# Iah1, Isoamyl acetate-hydrolyzing esterase 1 homolog in Rattus norvegicus [Q711G3]

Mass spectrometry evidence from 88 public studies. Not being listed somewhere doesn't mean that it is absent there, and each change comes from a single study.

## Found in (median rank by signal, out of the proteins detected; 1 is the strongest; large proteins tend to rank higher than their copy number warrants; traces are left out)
  kidney; rank 200 of 4000 (6 studies, 190 to 360)
  kidney tubules; rank 390 of 5900 (1 study)
  primary hepatocytes; rank 300 of 2200 (1 study)
  urine; rank 330 of 1900 (1 study)
  glomerulus; rank 650 of 6200 (1 study)
  INS-1E cells; rank 680 of 6300 (2 studies, 510 to 860)
  spleen; rank 460 of 2600 (1 study)
  INS-1 cells; rank 650 of 5000 (1 study)
  ovary; rank 460 of 2400 (1 study)
  liver; rank 590 of 3000 (14 studies, middle half 440 to 720)
  testis; rank 650 of 3000 (4 studies, 570 to 820)
  cerebellar white matter; rank 850 of 4900 (1 study)
  oligodendrocyte precursor cells; rank 730 of 3400 (1 study)
  spermatids; rank 830 of 4200 (1 study)
  spermatocytes; rank 870 of 4300 (1 study)
  cerebellum molecular layer; rank 950 of 5100 (1 study)
  neurointermediate lobe of pituitary; rank 1200 of 7400 (2 studies, 1100 to 1200)
  lung; rank 960 of 5100 (3 studies, 780 to 1200)
  PC12 cells; rank 740 of 2900 (2 studies, 480 to 1000)
  liver microtissues; rank 420 of 880 (1 study)
  cardiomyocytes; rank 900 of 4000 (3 studies, 760 to 1400)
  medial prefrontal cortex; rank 1000 of 4500 (1 study)
  cardiac fibroblasts; rank 830 of 2800 (1 study)
  cerebral cortex; rank 1000 of 3900 (1 study)
  heart primordium; rank 1500 of 7200 (1 study)
  nucleus accumbens; rank 1400 of 5900 (2 studies, 930 to 1800)
  right atrium; rank 1400 of 5700 (1 study)
  frontal cortex; rank 1400 of 5800 (2 studies, 1100 to 1700)
  heart ventricle; rank 900 of 2100 (1 study)
  cultured neuronal cells; rank 1500 of 6300 (1 study)
  primitive heart tube; rank 1700 of 7100 (1 study)
  left atrium; rank 1500 of 5600 (1 study)
  Sertoli cells; rank 1300 of 4400 (1 study)
  bronchoalveolar lavage fluid; rank 680 of 1100 (1 study)
  brain; rank 1200 of 3300 (8 studies, middle half 1100 to 1800)
  thymus; rank 1400 of 3800 (1 study)
  right ventricle; rank 1700 of 5300 (1 study)
  heart left ventricle; rank 1300 of 3300 (3 studies, 960 to 2200)
  left ventricle; rank 1700 of 5400 (1 study)
  heart; rank 1600 of 4200 (9 studies, middle half 1200 to 1900)
  cochlea; rank 1100 of 2000 (1 study)
  spinal cord; rank 1800 of 5500 (4 studies, 1100 to 3800)
  lateral septum; rank 1500 of 3800 (1 study)
  muscle; rank 950 of 1400 (1 study)
  cortical neurons; rank 1500 of 3300 (2 studies, 940 to 2000)
  skeletal muscle; rank 1500 of 3400 (1 study)
  INS-1 832/13 cells; rank 1500 of 3200 (1 study)
  colon; rank 1100 of 1800 (1 study)
  hippocampus; rank 1800 of 4400 (9 studies, middle half 1500 to 1900)
  bone marrow mesenchymal stromal cells; rank 2300 of 7300 (1 study)
  astrocytes; rank 1700 of 3700 (1 study)
  medial amygdala; rank 2000 of 4500 (1 study)
  trigeminal ganglion; rank 2100 of 4800 (1 study)
  submandibular gland; rank 2100 of 4700 (1 study)
  neocortex; rank 1700 of 3300 (1 study)
  prostate; rank 2100 of 3900 (1 study)
  atrial cardiomyocytes; rank 3000 of 4400 (1 study)

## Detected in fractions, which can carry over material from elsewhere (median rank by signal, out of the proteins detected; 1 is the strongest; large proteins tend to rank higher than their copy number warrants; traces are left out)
  outer renal cortex, depleted of abundant proteins; rank 76 of 1500 (1 study)
  juxtamedullary renal cortex, depleted of abundant proteins; rank 76 of 1500 (1 study)
  INS-1E cells, cytoplasm; rank 320 of 6800 (1 study)
  cultured neuronal cells, culture medium; rank 670 of 2900 (1 study)

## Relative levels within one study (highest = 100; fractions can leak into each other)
  kidney 100, liver 28, spleen 28, testis 22, down to skeletal muscle 5
  kidney 100, testis 27, lung 15, skeletal muscle 12
  kidney 100, liver 32, testis 30, brain 17
  fractions of INS-1E cells: cytoplasm 100, whole 25, membranes 1, nucleus 1

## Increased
  angiotumoroid (tumor cells plus microvascular fragments) vs microvascular fragment spheroid — angiotumoroids of primary rat breast tumor cells co-cultured with adipose-derived microvascular fragments in low-attachment culture vs spheroids of rat adipose-derived microvascular fragments grown in low-attachment culture — 1.6x (n=4)
  7-day myotubes vs undifferentiated myoblasts — membrane-enriched fraction of rat L6 myoblast cell line differentiated into myotubes — 1.7x (n=3)

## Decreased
  bile acid diet (1% w/w, 10 days) vs control diet — colonic epithelial cells isolated from male Wistar Munich rats — 1.3x (n=5)

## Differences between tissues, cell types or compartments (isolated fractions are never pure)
  brain vs liver — Rattus norvegicus — 1.9x lower (n=3)
  C6 glioma cells vs astrocytes — Rattus norvegicus — quantified only in Astrocytes alone (n=11)
  defect callus with scaffold vs contralateral bone, diabetic rats, 21 days — femoral bone tissue of rats — 1.3x lower (n=4)
  cytoplasm vs total lysate — Rattus norvegicus INS-1E cells — 2.9x higher (n=3)
  membrane fraction vs total lysate — Rattus norvegicus INS-1E cells — 34x lower (n=3)
  nucleus vs total lysate — Rattus norvegicus INS-1E cells — 31x lower (n=3)
  kidney vs lung — Rattus norvegicus — 7.5x higher (n=8, technical repeats)
  kidney vs liver — Rattus norvegicus — 2.7x higher (n=3)
  liver vs brain — Rattus norvegicus — 2.6x higher (n=8, technical repeats)
  lung vs kidney — Rattus norvegicus — 6.9x lower (n=4)
  skeletal muscle vs liver, both fresh frozen — Rattus norvegicus — 6.8x lower (n=4)
  leg muscle vs kidney — Rattus norvegicus — 7.6x lower (n=4)
  testis vs liver, both fresh frozen — Rattus norvegicus — 2.2x lower (n=4)
  testis vs kidney — Rattus norvegicus — 3.5x lower (n=4)